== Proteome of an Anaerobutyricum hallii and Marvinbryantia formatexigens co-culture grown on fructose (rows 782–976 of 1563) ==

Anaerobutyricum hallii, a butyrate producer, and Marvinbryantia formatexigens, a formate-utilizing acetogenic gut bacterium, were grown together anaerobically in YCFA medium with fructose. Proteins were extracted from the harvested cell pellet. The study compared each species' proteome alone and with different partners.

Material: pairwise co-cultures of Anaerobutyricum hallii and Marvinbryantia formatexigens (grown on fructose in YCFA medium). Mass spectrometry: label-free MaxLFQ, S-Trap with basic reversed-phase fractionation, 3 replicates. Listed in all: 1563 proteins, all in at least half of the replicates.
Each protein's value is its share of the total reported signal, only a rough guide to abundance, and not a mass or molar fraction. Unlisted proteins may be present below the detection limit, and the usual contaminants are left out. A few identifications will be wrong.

782. pantoate--beta-alanine ligase (WP_096239077.1) from Anaerobutyricum hallii  120 ppm
783. 3-isopropylmalate dehydratase large subunit (WP_096239400.1) from Anaerobutyricum hallii  120 ppm
784. guanylate kinase (WP_096239280.1) from Anaerobutyricum hallii  120 ppm
785. O-acetylhomoserine aminocarboxypropyltransferase/cysteine synthase (EET61752.1) from Marvinbryantia formatexigens  120 ppm
786. TrkA N-terminal domain protein (EET61881.1) from Marvinbryantia formatexigens  120 ppm
787. aspartate carbamoyltransferase (EET58550.1) from Marvinbryantia formatexigens  120 ppm
788. ParB-like protein (EET58642.1) from Marvinbryantia formatexigens  120 ppm
789. TIGR00255 family protein (EET61774.1) from Marvinbryantia formatexigens  120 ppm
790. glucose-1-phosphate thymidylyltransferase RfbA (WP_021908301.1) from Anaerobutyricum hallii  120 ppm
791. neopullulanase 1 (EET60546.1) from Marvinbryantia formatexigens  120 ppm
792. PHP domain-containing protein (WP_157908600.1) from Anaerobutyricum hallii  120 ppm
793. histidine triad domain protein (EET58255.1) from Marvinbryantia formatexigens  120 ppm, detected in 2 of 3
794. purine nucleoside phosphorylase I, inosine and guanosine-specific (EET59616.1) from Marvinbryantia formatexigens  120 ppm
795. pectinesterase inhibitor domain protein (EET62525.1) from Marvinbryantia formatexigens  120 ppm
796. L,D-transpeptidase family protein (WP_096239349.1) from Anaerobutyricum hallii  120 ppm
797. hypothetical protein BRYFOR_07764 (EET60204.1) from Marvinbryantia formatexigens  120 ppm
798. ABC transporter substrate-binding protein (WP_096239118.1) from Anaerobutyricum hallii  120 ppm
799. HDIG domain protein (EET61528.1) from Marvinbryantia formatexigens  120 ppm
800. tRNA modification GTPase TrmE (EET58894.1) from Marvinbryantia formatexigens  120 ppm, detected in 2 of 3
801. hypothetical protein (WP_096241390.1) from Anaerobutyricum hallii  120 ppm
802. ThiF family protein (EET59926.1) from Marvinbryantia formatexigens  120 ppm
803. hypothetical protein BRYFOR_06554 (EET61379.1) from Marvinbryantia formatexigens  120 ppm
804. capsular exopolysaccharide family (EET58822.1) from Marvinbryantia formatexigens  120 ppm
805. Beta galactosidase small chain (EET61930.1) from Marvinbryantia formatexigens  120 ppm
806. GntR family transcriptional regulator (WP_096241428.1) from Anaerobutyricum hallii  110 ppm
807. putative trigger factor (EET62510.1) from Marvinbryantia formatexigens  110 ppm
808. hypothetical protein BRYFOR_07612 (EET60416.1) from Marvinbryantia formatexigens  110 ppm
809. RNA-binding transcriptional accessory protein (WP_096240874.1) from Anaerobutyricum hallii  110 ppm
810. hypothetical protein BRYFOR_06059 (EET61867.1) from Marvinbryantia formatexigens  110 ppm
811. ACT domain protein (EET60528.1) from Marvinbryantia formatexigens  110 ppm
812. patatin family protein (WP_096239404.1) from Anaerobutyricum hallii  110 ppm
813. acetyl-CoA carboxylase biotin carboxyl carrier protein (WP_096239448.1) from Anaerobutyricum hallii  110 ppm
814. DNA repair protein RecN (EET58508.1) from Marvinbryantia formatexigens  110 ppm
815. low molecular weight phosphotyrosine protein phosphatase (EET59598.1) from Marvinbryantia formatexigens  110 ppm
816. phosphodiesterase family protein (EET60630.1) from Marvinbryantia formatexigens  110 ppm
817. putative phosphoribosylamine--glycine ligase (EET58479.1) from Marvinbryantia formatexigens  110 ppm
818. DNA gyrase, B subunit (EET58906.1) from Marvinbryantia formatexigens  110 ppm
819. hypothetical protein BRYFOR_05311 (EET62960.1) from Marvinbryantia formatexigens  110 ppm
820. hypothetical protein BRYFOR_07490 (EET60665.1) from Marvinbryantia formatexigens  110 ppm, detected in 2 of 3
821. alanine:cation symporter family protein (WP_096239721.1) from Anaerobutyricum hallii  110 ppm
822. HAD family hydrolase (WP_096239995.1) from Anaerobutyricum hallii  110 ppm
823. peptidase M16 inactive domain protein, partial (EET61285.1) from Marvinbryantia formatexigens  110 ppm
824. aspartate carbamoyltransferase, regulatory subunit (EET58549.1) from Marvinbryantia formatexigens  110 ppm
825. fibronectin/fibrinogen-binding protein (WP_096239591.1) from Anaerobutyricum hallii  110 ppm
826. nicotinate-nucleotide adenylyltransferase (EET61537.1) from Marvinbryantia formatexigens  110 ppm
827. 1-deoxy-D-xylulose 5-phosphate reductoisomerase (EET58806.1) from Marvinbryantia formatexigens  110 ppm
828. Alpha-L-arabinofuranosidase domain protein (EET62928.1) from Marvinbryantia formatexigens  110 ppm
829. putative cob(I)yrinic acid a,c-diamide adenosyltransferase (EET62715.1) from Marvinbryantia formatexigens  110 ppm
830. 2-isopropylmalate synthase (WP_096240330.1) from Anaerobutyricum hallii  110 ppm
831. HPr family phosphocarrier protein (WP_096239063.1) from Anaerobutyricum hallii  110 ppm, detected in 2 of 3
832. Cys-tRNA(Pro) deacylase (WP_096239538.1) from Anaerobutyricum hallii  110 ppm
833. RNA methyltransferase, TrmH family, group 3 (EET59772.1) from Marvinbryantia formatexigens  110 ppm
834. Lrp/AsnC family transcriptional regulator (WP_096241263.1) from Anaerobutyricum hallii  100 ppm
835. family 4 glycosyl hydrolase (EET58277.1) from Marvinbryantia formatexigens  100 ppm
836. UDP-N-acetylmuramate--L-alanine ligase (WP_096241378.1) from Anaerobutyricum hallii  100 ppm
837. WP_096240316.1 from Anaerobutyricum hallii  100 ppm
838. EDD domain protein, DegV family (EET59554.1) from Marvinbryantia formatexigens  100 ppm
839. ABC transporter, permease protein (EET62204.1) from Marvinbryantia formatexigens  100 ppm
840. dTDP-4-amino-4,6-dideoxy-D-glucose transaminase (EET60650.1) from Marvinbryantia formatexigens  100 ppm
841. cell envelope-like function transcriptional attenuator common domain protein (EET58817.1) from Marvinbryantia formatexigens  100 ppm
842. ABC transporter, ATP-binding protein (EET59409.1) from Marvinbryantia formatexigens  100 ppm
843. DHHA1 domain protein (EET62772.1) from Marvinbryantia formatexigens  100 ppm
844. kinase domain protein (EET60048.1) from Marvinbryantia formatexigens  100 ppm
845. universal bacterial protein YeaZ (EET59498.1) from Marvinbryantia formatexigens  100 ppm
846. signal peptidase I (EET62892.1) from Marvinbryantia formatexigens  100 ppm
847. ATP phosphoribosyltransferase (EET58458.1) from Marvinbryantia formatexigens  100 ppm
848. DUF4366 domain-containing protein (WP_096239413.1) from Anaerobutyricum hallii  100 ppm
849. ATP-dependent Clp protease ATP-binding subunit ClpX (WP_096240867.1) from Anaerobutyricum hallii  100 ppm
850. aspartate--tRNA ligase (EET58295.1) from Marvinbryantia formatexigens  100 ppm
851. basic membrane protein (EET60089.1) from Marvinbryantia formatexigens  100 ppm
852. ribosome-binding factor A (EET58212.1) from Marvinbryantia formatexigens  100 ppm
853. histidinol-phosphate transaminase (EET58267.1) from Marvinbryantia formatexigens  100 ppm
854. adenylyl-sulfate kinase (WP_096238936.1) from Anaerobutyricum hallii  100 ppm
855. penicillin-binding protein, transpeptidase domain protein (EET61579.1) from Marvinbryantia formatexigens  100 ppm
856. thiamine-binding protein (WP_005350001.1) from Anaerobutyricum hallii  100 ppm, detected in 2 of 3
857. alcohol dehydrogenase, iron-dependent (EET60719.1) from Marvinbryantia formatexigens  100 ppm
858. carbon starvation protein CstA (EET59945.1) from Marvinbryantia formatexigens  100 ppm
859. BMC domain protein (EET60712.1) from Marvinbryantia formatexigens  100 ppm
860. hypothetical protein BRYFOR_08321 (EET59705.1) from Marvinbryantia formatexigens  100 ppm
861. acetyltransferase, GNAT family (EET60213.1) from Marvinbryantia formatexigens  100 ppm
862. hypothetical protein BRYFOR_07743 (EET60183.1) from Marvinbryantia formatexigens  100 ppm
863. arginine repressor (EET58507.1) from Marvinbryantia formatexigens  100 ppm
864. transcriptional regulator, effector binding domain protein (EET62767.1) from Marvinbryantia formatexigens  100 ppm
865. phenylacetate--CoA ligase (WP_096239578.1) from Anaerobutyricum hallii  100 ppm
866. pantothenate kinase, type III (EET60228.1) from Marvinbryantia formatexigens  100 ppm
867. DegT/DnrJ/EryC1/StrS aminotransferase family protein (EET60479.1) from Marvinbryantia formatexigens  100 ppm
868. ferritin-like protein (EET61395.1) from Marvinbryantia formatexigens  100 ppm
869. imidazole glycerol phosphate synthase, glutamine amidotransferase subunit (EET62522.1) from Marvinbryantia formatexigens  100 ppm
870. hypothetical protein BRYFOR_06772 (EET61127.1) from Marvinbryantia formatexigens  100 ppm
871. molybdopterin-dependent oxidoreductase (WP_096239503.1) from Anaerobutyricum hallii  100 ppm
872. ATP-dependent Clp protease, ATP-binding subunit ClpX (EET58680.1) from Marvinbryantia formatexigens  99 ppm
873. putative RepA leader peptide Tap (EET60747.1) from Marvinbryantia formatexigens  99 ppm
874. hypothetical protein BRYFOR_07409 (EET60591.1) from Marvinbryantia formatexigens  99 ppm
875. transcriptional regulator, LacI family (EET62631.1) from Marvinbryantia formatexigens  99 ppm
876. acetyltransferase, GNAT family (EET59560.1) from Marvinbryantia formatexigens  99 ppm
877. 2-hydroxyacyl-CoA dehydratase (WP_096239729.1) from Anaerobutyricum hallii  99 ppm
878. UDP-N-acetylmuramoyl-L-alanyl-D-glutamate--2,6-diaminopimelate ligase (EET60040.1) from Marvinbryantia formatexigens  99 ppm
879. phosphotransferase enzyme family (EET62836.1) from Marvinbryantia formatexigens  98 ppm
880. hypothetical protein BRYFOR_07063 (EET60996.1) from Marvinbryantia formatexigens  98 ppm
881. ATP-dependent metallopeptidase HflB (EET62235.1) from Marvinbryantia formatexigens  98 ppm
882. bifunctional phosphopantothenoylcysteine decarboxylase/phosphopantothenate--cysteine ligase CoaBC (WP_096239078.1) from Anaerobutyricum hallii  98 ppm
883. six-Cys-in-45 modification radical SAM protein (EET62512.1) from Marvinbryantia formatexigens  98 ppm
884. putative FeS assembly ATPase SufC (EET59528.1) from Marvinbryantia formatexigens  98 ppm
885. chorismate synthase (WP_096240390.1) from Anaerobutyricum hallii  98 ppm
886. 4Fe-4S binding protein (WP_096239455.1) from Anaerobutyricum hallii  98 ppm
887. glutamine synthetase, type I (EET59850.1) from Marvinbryantia formatexigens  98 ppm
888. 3-methyl-2-oxobutanoate hydroxymethyltransferase (WP_096239076.1) from Anaerobutyricum hallii  97 ppm
889. Holliday junction resolvase RuvX (WP_021907230.1) from Anaerobutyricum hallii  97 ppm
890. hypothetical protein BRYFOR_05377 (EET62344.1) from Marvinbryantia formatexigens  96 ppm
891. putative repressor LexA (EET60374.1) from Marvinbryantia formatexigens  96 ppm
892. replicative DNA helicase (EET62770.1) from Marvinbryantia formatexigens  96 ppm
893. hypothetical protein BRYFOR_08380 (EET59526.1) from Marvinbryantia formatexigens  96 ppm
894. conserved hypothetical protein TIGR03982 (EET60980.1) from Marvinbryantia formatexigens  96 ppm
895. 4Fe-4S binding domain protein (EET58636.1) from Marvinbryantia formatexigens  96 ppm
896. 3-isopropylmalate dehydratase small subunit 2 (WP_021906674.1) from Anaerobutyricum hallii  96 ppm
897. ATP-dependent Clp protease ATP-binding subunit ClpX (WP_096239364.1) from Anaerobutyricum hallii  96 ppm
898. 16S rRNA (adenine(1518)-N(6)/adenine(1519)-N(6))-dimethyltransferase RsmA (WP_021906887.1) from Anaerobutyricum hallii  96 ppm
899. hypothetical protein BRYFOR_05363 (EET62330.1) from Marvinbryantia formatexigens  95 ppm
900. ABC transporter, substrate-binding protein, family 3 (EET58389.1) from Marvinbryantia formatexigens  95 ppm
901. SCP-like protein (EET61441.1) from Marvinbryantia formatexigens  95 ppm
902. uracil phosphoribosyltransferase (WP_096241159.1) from Anaerobutyricum hallii  95 ppm
903. hypothetical protein BRYFOR_06029 (EET61837.1) from Marvinbryantia formatexigens  95 ppm
904. hypothetical protein BRYFOR_07107 (EET61039.1) from Marvinbryantia formatexigens  95 ppm
905. dUTP diphosphatase (WP_096241107.1) from Anaerobutyricum hallii  95 ppm
906. putative ACR, COG1399 (EET61711.1) from Marvinbryantia formatexigens  95 ppm
907. SAM-dependent methyltransferase (WP_096241145.1) from Anaerobutyricum hallii  95 ppm
908. hypothetical protein BRYFOR_06627 (EET61452.1) from Marvinbryantia formatexigens  95 ppm
909. prephenate dehydratase (EET58558.1) from Marvinbryantia formatexigens  94 ppm
910. hypothetical protein BRYFOR_07620 (EET60424.1) from Marvinbryantia formatexigens  94 ppm
911. cytidylate kinase-like family protein (WP_096239265.1) from Anaerobutyricum hallii  94 ppm, detected in 2 of 3
912. putative RNA methyltransferase, TrmH family, group 3 (EET61120.1) from Marvinbryantia formatexigens  94 ppm
913. UDP-N-acetylglucosamine 1-carboxyvinyltransferase (WP_021907393.1) from Anaerobutyricum hallii  94 ppm
914. hypothetical protein BRYFOR_06457 (EET61773.1) from Marvinbryantia formatexigens  94 ppm
915. AMP-binding enzyme (EET59992.1) from Marvinbryantia formatexigens  94 ppm
916. UDP-N-acetylmuramoyl-tripeptide--D-alanyl-D-alanine ligase (EET59160.1) from Marvinbryantia formatexigens  93 ppm
917. ABC transporter, solute-binding protein (EET60277.1) from Marvinbryantia formatexigens  93 ppm
918. protein jag (WP_021906144.1) from Anaerobutyricum hallii  93 ppm
919. YbaK/EbsC protein (EET59714.1) from Marvinbryantia formatexigens  92 ppm
920. putative excinuclease ABC, A subunit (EET60600.1) from Marvinbryantia formatexigens  92 ppm
921. ribosomal protein L35 (EET61926.1) from Marvinbryantia formatexigens  92 ppm, detected in 2 of 3
922. hypothetical protein BRYFOR_09483 (EET58559.1) from Marvinbryantia formatexigens  92 ppm
923. septation protein SpoVG (WP_005349461.1) from Anaerobutyricum hallii  92 ppm
924. magnesium transporter (EET61027.1) from Marvinbryantia formatexigens  91 ppm
925. hypothetical protein BRYFOR_08859 (EET59145.1) from Marvinbryantia formatexigens  91 ppm
926. CdaR family transcriptional regulator (WP_055299508.1) from Anaerobutyricum hallii  91 ppm
927. sulfate adenylyltransferase subunit CysD (WP_021906974.1) from Anaerobutyricum hallii  91 ppm
928. glycosyl hydrolase, family 31 (EET62781.1) from Marvinbryantia formatexigens  90 ppm
929. glycosyl hydrolase family 38 N-terminal domain protein (EET59681.1) from Marvinbryantia formatexigens  90 ppm
930. translation initiation factor IF-2, partial (EET58627.1) from Marvinbryantia formatexigens  90 ppm
931. oxidoreductase, aldo/keto reductase family protein (EET62732.1) from Marvinbryantia formatexigens  90 ppm
932. 1,4-alpha-glucan branching enzyme (EET61017.1) from Marvinbryantia formatexigens  89 ppm
933. hypothetical protein BRYFOR_09557 (EET58473.1) from Marvinbryantia formatexigens  89 ppm
934. hypothetical protein BRYFOR_09035 (EET58929.1) from Marvinbryantia formatexigens  88 ppm
935. ABC transporter, ATP-binding protein (EET58571.1) from Marvinbryantia formatexigens  88 ppm
936. precorrin-2 C(20)-methyltransferase (WP_096238984.1) from Anaerobutyricum hallii  88 ppm
937. cytidylate kinase (EET58160.1) from Marvinbryantia formatexigens  88 ppm
938. transcription elongation factor GreA (EET60612.1) from Marvinbryantia formatexigens  87 ppm
939. tRNA pseudouridine synthase B (EET58210.1) from Marvinbryantia formatexigens  87 ppm
940. peptide chain release factor 3 (EET62547.1) from Marvinbryantia formatexigens  87 ppm
941. beta-galactosidase trimerization domain protein (EET59642.1) from Marvinbryantia formatexigens  87 ppm
942. EDD domain protein, DegV family (EET62691.1) from Marvinbryantia formatexigens  87 ppm
943. 30S ribosomal protein S12 methylthiotransferase RimO (WP_096240239.1) from Anaerobutyricum hallii  86 ppm
944. hypothetical protein BRYFOR_05674 (EET62639.1) from Marvinbryantia formatexigens  86 ppm
945. DNA gyrase subunit A (WP_096238844.1) from Anaerobutyricum hallii  86 ppm
946. glycosyltransferase 36 associated family protein (EET61217.1) from Marvinbryantia formatexigens  86 ppm
947. DEAD/DEAH box helicase (WP_096241289.1) from Anaerobutyricum hallii  86 ppm
948. 4-deoxy-L-threo-5-hexosulose-uronate ketol-isomerase (EET58690.1) from Marvinbryantia formatexigens  85 ppm, detected in 2 of 3
949. ParA family protein (WP_096241503.1) from Anaerobutyricum hallii  85 ppm, detected in 2 of 3
950. methyltransferase domain protein (EET59955.1) from Marvinbryantia formatexigens  85 ppm
951. XTP/dITP diphosphatase (WP_021906994.1) from Anaerobutyricum hallii  84 ppm
952. cytidine and deoxycytidylate deaminase zinc-binding region (EET59601.1) from Marvinbryantia formatexigens  84 ppm
953. guanylate kinase (EET61772.1) from Marvinbryantia formatexigens  84 ppm
954. maltodextrin glucosidase (WP_096239673.1) from Anaerobutyricum hallii  84 ppm
955. ABC transporter, ATP-binding protein (EET58662.1) from Marvinbryantia formatexigens  84 ppm
956. DNA topoisomerase (ATP-hydrolyzing) subunit B (WP_096238843.1) from Anaerobutyricum hallii  84 ppm
957. MutS2 family protein (EET61530.1) from Marvinbryantia formatexigens  84 ppm
958. acetylglutamate kinase (EET60215.1) from Marvinbryantia formatexigens  84 ppm
959. YihA family ribosome biogenesis GTP-binding protein (WP_021907853.1) from Anaerobutyricum hallii  83 ppm
960. HDIG domain protein (EET62951.1) from Marvinbryantia formatexigens  83 ppm
961. DNA polymerase III, delta' subunit (EET62026.1) from Marvinbryantia formatexigens  83 ppm
962. ABC transporter substrate-binding protein (WP_096239088.1) from Anaerobutyricum hallii  83 ppm
963. recombination protein RecR (EET58418.1) from Marvinbryantia formatexigens  83 ppm
964. NAD dependent epimerase/dehydratase family protein (EET60494.1) from Marvinbryantia formatexigens  83 ppm
965. tryptophan synthase, beta subunit (EET59817.1) from Marvinbryantia formatexigens  83 ppm
966. dinitrogenase iron-molybdenum cofactor (EET61876.1) from Marvinbryantia formatexigens  83 ppm
967. DNA-directed RNA polymerase subunit omega (WP_096239281.1) from Anaerobutyricum hallii  83 ppm
968. 1,4-alpha-glucan branching enzyme (EET62153.1) from Marvinbryantia formatexigens  83 ppm
969. exodeoxyribonuclease III (EET62115.1) from Marvinbryantia formatexigens  82 ppm, detected in 2 of 3
970. aldose 1-epimerase family protein (WP_096239546.1) from Anaerobutyricum hallii  82 ppm, detected in 2 of 3
971. phosphoglycerate mutase family protein (EET59749.1) from Marvinbryantia formatexigens  82 ppm
972. iojap-like protein (EET61539.1) from Marvinbryantia formatexigens  82 ppm
973. citrate/2-methylcitrate synthase (WP_021906775.1) from Anaerobutyricum hallii  82 ppm
974. LPXTG-motif cell wall anchor domain protein (EET62141.1) from Marvinbryantia formatexigens  82 ppm
975. hypothetical protein BRYFOR_05261 (EET62910.1) from Marvinbryantia formatexigens  82 ppm, detected in 2 of 3
976. amidophosphoribosyltransferase (EET61825.1) from Marvinbryantia formatexigens  81 ppm